Title: Saccharomyces cerevisiae MRX6 (MIOREX complex component 6)

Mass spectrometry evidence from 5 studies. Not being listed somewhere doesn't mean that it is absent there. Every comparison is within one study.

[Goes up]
desiccated and rehydrated soluble fraction vs total lysate — clarified lysate of Saccharomyces cerevisiae BY4742 cells from log-phase culture — 9.1× (n=3)
oleate vs glucose as carbon source — whole cells of Saccharomyces cerevisiae strain BY4741 — 2.5× (n=4)

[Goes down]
2 h glycerol at 37°C vs glucose, wild type — Saccharomyces cerevisiae BY4741 cells — 2.2× (n=4)
PSD1 overexpression import stress vs no stress — whole-cell lysates of W303 yeast expressing V5-Pdr3 — 2.1× (n=3)
37 °C vs 23 °C in wild type — mitochondria isolated from Saccharomyces cerevisiae YPH499 cells — 2.6× (n=4)